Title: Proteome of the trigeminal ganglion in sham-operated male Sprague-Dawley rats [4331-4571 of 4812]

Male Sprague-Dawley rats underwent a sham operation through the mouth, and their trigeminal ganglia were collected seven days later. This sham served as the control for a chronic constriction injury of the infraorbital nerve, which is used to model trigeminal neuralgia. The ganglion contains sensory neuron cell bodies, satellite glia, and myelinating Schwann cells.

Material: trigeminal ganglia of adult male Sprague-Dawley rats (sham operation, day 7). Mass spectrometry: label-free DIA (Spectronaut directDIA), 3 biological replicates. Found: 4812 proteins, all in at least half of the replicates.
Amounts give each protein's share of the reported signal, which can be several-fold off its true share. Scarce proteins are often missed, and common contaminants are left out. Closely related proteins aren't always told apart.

Sergef (Secretion regulating guanine nucleotide exchange factor): 11 ppm; Tacc2 (Transforming, acidic coiled-coil containing protein 2): 11 ppm; Copz2 (Coatomer subunit zeta): 11 ppm; Bltp1 (Bridge-like lipid transfer protein family member 1): 11 ppm; Eif2ak4 (eIF-2-alpha kinase GCN2): 11 ppm; Abca5 (Cholesterol transporter ABCA5): 11 ppm; Fhl2 (Four and a half LIM domains protein 2): 11 ppm; Wasf3 (Wiskott-Aldrich syndrome protein family member): 11 ppm; Entpd3 (Ectonucleoside triphosphate diphosphohydrolase 3): 11 ppm; Bcap29 (B-cell receptor-associated protein): 11 ppm; Rundc3a (RUN domain-containing protein 3A): 11 ppm; Plekha1 (Pleckstrin homology domain containing A1): 11 ppm; Ift140 (Intraflagellar transport protein 140 homolog): 11 ppm; Pdcl (Phosducin-like protein): 11 ppm; Kalrn (Kalirin): 11 ppm; Ngp (Neutrophilic granule protein): 11 ppm; Homer1 (Homer protein homolog 1): 11 ppm; Nup35 (Nucleoporin NUP35): 11 ppm; Gatd1 (Glutamine amidotransferase-like class 1 domain-containing protein 1): 11 ppm; Plcb4 (1-phosphatidylinositol 4,5-bisphosphate phosphodiesterase beta-4): 11 ppm; Shroom1 (Shroom family member 1): 11 ppm; Ccdc88a (Coiled coil domain containing 88A): 11 ppm; Golga4 (Golgin subfamily A member 4): 11 ppm; Fuca2 (Plasma alpha-L-fucosidase): 11 ppm; Arhgef10l (Rho guanine nucleotide exchange factor 10-like protein): 11 ppm; Hdac5 (Histone deacetylase): 11 ppm; Hycc2 (Hyccin PI4KA lipid kinase complex subunit 2): 11 ppm.
Yod1 (Ubiquitin thioesterase OTU1): 11 ppm; Mtss1 (MTSS I-BAR domain containing 1): 11 ppm; Meltf (Melanotransferrin): 11 ppm; Phactr2 (Phosphatase and actin regulator): 11 ppm; Mre11 (Double-strand break repair protein MRE11): 11 ppm; Bltp3b (Bridge-like lipid transfer protein family member 3B): 11 ppm; Phex (Phosphate regulating endopeptidase X-linked): 11 ppm; Fam107b (Protein FAM107B): 11 ppm; Mia2 (MIA SH3 domain ER export factor 2): 11 ppm; Klhl4 (Kelch-like family member 4): 11 ppm; Usp6nl (USP6 N-terminal-like protein): 11 ppm; Commd6 (COMM domain-containing protein 6): 11 ppm; Gpr89b (G protein-coupled receptor 89B): 11 ppm; Atp2c1 (Calcium-transporting ATPase type 2C member 1): 11 ppm; Otud4 (ubiquitinyl hydrolase 1): 11 ppm; Syne3 (Spectrin repeat containing, nuclear envelope family member 3): 11 ppm; Aspn (Asporin): 11 ppm; Cttnbp2nl (CTTNBP2 N-terminal like): 11 ppm; Erbb3 (Receptor tyrosine-protein kinase erbB-3): 11 ppm; Arih2 (E3 ubiquitin-protein ligase ARIH2): 11 ppm; Mocs2 (Molybdopterin synthase catalytic subunit): 11 ppm; P4htm (Transmembrane prolyl 4-hydroxylase): 11 ppm; Magi3 (Membrane-associated guanylate kinase, WW and PDZ domain-containing protein 3): 11 ppm; C5 (Complement C5): 11 ppm; Igf2bp2 (Insulin-like growth factor 2 mRNA-binding protein 2): 11 ppm; Mtm1 (Myotubularin): 11 ppm; Enpp3 (Ectonucleotide pyrophosphatase/phosphodiesterase family member 3): 11 ppm.
Pld4 (Phospholipase D family, member 4): 11 ppm; Extl2 (Exostosin-like 2): 11 ppm; Macrod2 (Mono-ADP ribosylhydrolase 2): 11 ppm; Dchs1 (Protocadherin-16): 11 ppm; Syne2 (Nesprin-2): 11 ppm; Exosc6 (Exosome complex component MTR3): 11 ppm; Tmem201 (Transmembrane protein 201): 11 ppm; Stk38 (non-specific serine/threonine protein kinase): 11 ppm; Plekhm2 (Pleckstrin homology domain-containing family M member 2): 11 ppm; Thumpd3 (THUMP domain containing 3): 11 ppm; Cyria (CYFIP related Rac1 interactor A): 11 ppm; Agtpbp1 (Cytosolic carboxypeptidase 1): 11 ppm; Sgcb (Beta-sarcoglycan): 11 ppm; Cdkn1c (Cyclin-dependent kinase inhibitor 1C): 11 ppm; Tatdn1 (Deoxyribonuclease TATDN1): 11 ppm; Stxbp5l (Syntaxin binding protein 5L): 10 ppm; Cdkn2aip (CDKN2A-interacting protein): 10 ppm; Sema6d (Semaphorin 6D): 10 ppm; Heatr5b (HEAT repeat-containing protein 5B): 10 ppm; Aatk (non-specific serine/threonine protein kinase): 10 ppm; Washc1 (WASH complex subunit 1): 10 ppm; Stag2 (Cohesin subunit SA): 10 ppm; Rhof (Ras homolog family member F, filopodia associated): 10 ppm; Gmfg (Glia maturation factor gamma): 10 ppm; Wbp11 (WW domain-binding protein 11): 10 ppm; Glyr1 (Cytokine-like nuclear factor N-PAC): 10 ppm; Cpne4 (Copine-4): 10 ppm.
Acbd6 (Acyl-CoA-binding domain-containing protein 6): 10 ppm; Gpx7 (Glutathione peroxidase): 10 ppm; Zfand6 (AN1-type zinc finger protein 6): 10 ppm; Nhsl2 (NHS-like 2): 10 ppm; Tle5 (TLE family member 5): 10 ppm; Gfm2 (Ribosome-releasing factor 2, mitochondrial): 10 ppm; Jph4 (Junctophilin-4): 10 ppm; Vamp8 (Vesicle-associated membrane protein 8): 10 ppm; Mapk8ip1 (C-Jun-amino-terminal kinase-interacting protein 1): 10 ppm; Pih1d1 (PIH1 domain-containing protein 1): 10 ppm; Mrps30 (Mitochondrial ribosomal protein S30): 10 ppm; Washc3 (WASH complex subunit 3): 10 ppm; Iqsec3 (IQ motif and SEC7 domain-containing protein 3): 10 ppm; Plekhg3 (Pleckstrin homology and RhoGEF domain containing G3): 10 ppm; Vcam1 (Vascular cell adhesion protein 1): 10 ppm; Ptprm (protein-tyrosine-phosphatase): 10 ppm; Plekhh1 (Pleckstrin homology, MyTH4 and FERM domain containing H1): 10 ppm; Pja2 (E3 ubiquitin-protein ligase Praja-2): 10 ppm; Slc23a2 (Solute carrier family 23 member 2): 10 ppm; Cdk14 (Cyclin-dependent kinase 14): 10 ppm; Ftsj1 (Putative tRNA (cytidine(32)/guanosine(34)-2'-O)-methyltransferase): 10 ppm; Tcirg1 (V-type proton ATPase subunit a): 10 ppm; Stk25 (non-specific serine/threonine protein kinase): 10 ppm; Svil (Supervillin): 10 ppm; Spta1 (Spectrin alpha chain, erythrocytic 1): 10 ppm; D3ZR69: 10 ppm; Coro2a (Coronin): 10 ppm.
Mtif2 (Mitochondrial translational initiation factor 2): 10 ppm; Ipo11 (Importin-11): 10 ppm; Sap18 (Histone deacetylase complex subunit SAP18): 10 ppm; Ptpn13 (Tyrosine-protein phosphatase non-receptor type 13): 10 ppm; Rcbtb2 (RCC1 and BTB domain-containing protein 2): 10 ppm; Asb6 (Ankyrin repeat and SOCS box-containing 6): 10 ppm; Ifi47 (Interferon gamma inducible protein 47): 10 ppm; Spire1 (Spire-type actin nucleation factor 1): 10 ppm; Abcc1 (Multidrug resistance-associated protein 1): 10 ppm; Sipa1 (Signal-induced proliferation-associated protein 1): 10 ppm; Usp30 (Ubiquitin carboxyl-terminal hydrolase 30): 10 ppm; Mlycd (Malonyl-CoA decarboxylase, mitochondrial): 10 ppm; Tceal6 (Transcription elongation factor A like 3): 9.9 ppm; P3h1 (Prolyl 3-hydroxylase 1): 9.9 ppm; Scn1b (Sodium channel regulatory subunit beta-1): 9.9 ppm; Ptgfrn (Prostaglandin F2 receptor negative regulator): 9.8 ppm; Mmgt1 (ER membrane protein complex subunit 5): 9.8 ppm; Ppil2 (Peptidylprolyl isomerase like 2): 9.8 ppm; Sympk (Symplekin scaffold protein): 9.8 ppm; Osbp2 (Oxysterol-binding protein): 9.8 ppm; Commd9 (COMM domain containing 9): 9.8 ppm; Slc8a2 (Sodium/calcium exchanger 2): 9.8 ppm; Aldh1b1 (Aldehyde dehydrogenase X, mitochondrial): 9.8 ppm; Pag1 (Phosphoprotein associated with glycosphingolipid-enriched microdomains 1): 9.8 ppm; Afap1l2 (Actin filament-associated protein 1-like 2): 9.8 ppm; Osbpl3 (Oxysterol-binding protein): 9.8 ppm; Adcy8 (Adenylate cyclase type 8): 9.8 ppm.
Tmem165 (Putative divalent cation/proton antiporter TMEM165): 9.7 ppm; Mblac1 (Metallo-beta-lactamase domain-containing protein 1): 9.7 ppm; Fam98c (Family with sequence similarity 98, member C): 9.7 ppm; Wnk2 (non-specific serine/threonine protein kinase): 9.7 ppm; Stom (Stomatin): 9.7 ppm; Mt-atp6 (ATP synthase F(0) complex subunit a): 9.7 ppm; A0A0G2JX92: 9.7 ppm; Rapgef2 (Rap guanine nucleotide exchange factor 2): 9.7 ppm; Rictor (RPTOR independent companion of MTOR, complex 2): 9.6 ppm; Thoc6 (THO complex subunit 6 homolog): 9.6 ppm; Trio (Triple functional domain protein): 9.6 ppm; Exosc4 (Exosome complex component RRP41): 9.6 ppm; Ggact (Gamma-glutamylaminecyclotransferase): 9.5 ppm; Tmem168 (Transmembrane protein 168): 9.5 ppm; Kazn (Kazrin): 9.5 ppm; Sipa1l2 (Signal-induced proliferation-associated 1-like protein 2): 9.5 ppm; Purg (Purine-rich element binding protein G): 9.5 ppm; Ireb2 (Iron-responsive element-binding protein 2): 9.5 ppm; Gigyf2 (GRB10 interacting GYF protein 2): 9.5 ppm; Tatdn3 (TatD DNase domain containing 3): 9.4 ppm; Nasp (Nuclear autoantigenic sperm protein): 9.4 ppm; Iglon5 (IgLON family member 5): 9.4 ppm; Lrba (Lipopolysaccharide-responsive and beige-like anchor protein): 9.4 ppm; Ltn1 (E3 ubiquitin-protein ligase listerin): 9.4 ppm; Ppp1r11 (E3 ubiquitin-protein ligase PPP1R11): 9.4 ppm; Fmr1 (Fragile X messenger ribonucleoprotein 1): 9.4 ppm; Gulp1 (PTB domain-containing engulfment adapter protein 1): 9.4 ppm.
Pmvk (Phosphomevalonate kinase): 9.4 ppm; Lcat (Phosphatidylcholine-sterol acyltransferase): 9.4 ppm; Phactr4 (Phosphatase and actin regulator 4): 9.4 ppm; S1pr5 (Sphingosine 1-phosphate receptor 5): 9.4 ppm; Gnmt (Glycine N-methyltransferase): 9.4 ppm; Ccdc141 (Coiled-coil domain-containing protein 141): 9.4 ppm; Uck2 (Uridine-cytidine kinase 2): 9.4 ppm; Nfkb1 (Nuclear factor NF-kappa-B p105 subunit): 9.3 ppm; Pds5a (Sister chromatid cohesion protein PDS5 homolog A): 9.3 ppm; Rapgef1 (CRK SH3-binding GNRP): 9.3 ppm; Sh3tc2 (SH3 domain and tetratricopeptide repeats 2): 9.3 ppm; Tle3 (Transducin-like enhancer protein 3): 9.3 ppm; Il6st (Interleukin-6 receptor subunit beta): 9.3 ppm; Usp35 (ubiquitinyl hydrolase 1): 9.3 ppm; Mcat (Malonyl-CoA-acyl carrier protein transacylase): 9.3 ppm; Phyhd1 (Phytanoyl-CoA dioxygenase domain-containing protein 1): 9.3 ppm; Fer (Tyrosine-protein kinase Fer): 9.2 ppm; Herc1 (HECT and RLD domain containing E3 ubiquitin protein ligase family member 1): 9.2 ppm; Tp53bp1 (TP53-binding protein 1): 9.2 ppm; Exoc6 (Exocyst complex component 6): 9.2 ppm; Bscl2 (Seipin): 9.2 ppm; Iqsec2 (IQ motif and Sec7 domain ArfGEF 2): 9.2 ppm; Hdac4 (Histone deacetylase 4): 9.2 ppm; Ascc3 (Activating signal cointegrator 1 complex subunit 3): 9.1 ppm; Ldb3 (LIM domain binding 3): 9.1 ppm; Cgnl1 (Cingulin-like 1): 9.1 ppm; Smcr8 (SMCR8-C9orf72 complex subunit): 9.1 ppm.
Gcc2 (GRIP and coiled-coil domain-containing protein 2): 9.1 ppm; Ppig (Peptidyl-prolyl cis-trans isomerase G): 9.1 ppm; Ahctf1 (AT hook containing transcription factor 1): 9 ppm; Cdh6 (Cadherin-6): 9 ppm; Ttbk2 (Tau tubulin kinase 2): 9 ppm; Prcp (Lysosomal Pro-X carboxypeptidase): 9 ppm; Hecw2 (HECT-type E3 ubiquitin transferase): 9 ppm; Npr2 (Atrial natriuretic peptide receptor 2): 9 ppm; Poldip3 (DNA polymerase delta interacting protein 3): 9 ppm; Arhgap12 (Rho GTPase-activating protein 12): 9 ppm; Pigg (Phosphatidylinositol glycan anchor biosynthesis, class G): 9 ppm; Adam9 (ADAM metallopeptidase domain 9): 9 ppm; Dyrk1a (Dual specificity tyrosine-phosphorylation-regulated kinase 1A): 9 ppm; Pde1a (Phosphodiesterase): 9 ppm; Slc43a2 (Large neutral amino acids transporter small subunit 4): 9 ppm; Eepd1 (Endonuclease/exonuclease/phosphatase family domain-containing protein 1): 9 ppm; Phka1 (Phosphorylase b kinase regulatory subunit alpha, skeletal muscle isoform): 9 ppm; Fkbpl (FK506-binding protein-like): 9 ppm; Fkbp11 (peptidylprolyl isomerase): 8.9 ppm; Carns1 (Carnosine synthase 1): 8.9 ppm; Slc25a42 (Mitochondrial coenzyme A transporter SLC25A42): 8.9 ppm; Lmo7 (LIM domain 7): 8.9 ppm; Sned1 (Sushi, nidogen and EGF-like domain-containing protein 1): 8.9 ppm; Igsf11 (Immunoglobulin superfamily member 11): 8.9 ppm; Eef1akmt1 (EEF1A lysine methyltransferase 1): 8.9 ppm; Cog8 (Conserved oligomeric Golgi complex subunit 8): 8.8 ppm; Itpk1 (Inositol-tetrakisphosphate 1-kinase): 8.8 ppm.
Larp4 (La ribonucleoprotein 4): 8.8 ppm; Psmg1 (Proteasome assembly chaperone 1): 8.8 ppm; Ndc1 (Nucleoporin NDC1): 8.8 ppm; Txlna (Taxilin alpha): 8.8 ppm; Shc3 (SHC-transforming protein 3): 8.7 ppm; Ryr2 (Ryanodine receptor 2): 8.7 ppm; Sfrp5 (Secreted frizzled-related protein 5): 8.7 ppm; Grk6 (G protein-coupled receptor kinase): 8.7 ppm; Prkcg (Protein kinase C gamma type): 8.7 ppm; Morf4l1 (Mortality factor 4-like protein 1): 8.7 ppm; Fbln2 (Fibulin-2): 8.7 ppm; Pam (Peptidylglycine alpha-amidating monooxygenase): 8.6 ppm; Prcc (Proline rich mitotic checkpoint control factor): 8.6 ppm; Myd88 (Myeloid differentiation primary response protein MyD88): 8.6 ppm; Tfam (Transcription factor A, mitochondrial): 8.6 ppm; Tom1l1 (TOM1-like protein 1): 8.5 ppm; Raf1 (RAF proto-oncogene serine/threonine-protein kinase): 8.5 ppm; Mrc2 (C-type mannose receptor 2): 8.5 ppm; Thnsl1 (Threonine synthase-like 1): 8.5 ppm; Rbm5 (RNA-binding protein 5): 8.5 ppm; Gpatch11 (G patch domain-containing protein 11): 8.4 ppm; Pigs (GPI-anchor transamidase component PIGS): 8.4 ppm; Vps26c (VPS26 endosomal protein sorting factor C): 8.4 ppm; Itch (E3 ubiquitin-protein ligase): 8.4 ppm; Txn2 (Thioredoxin, mitochondrial): 8.4 ppm.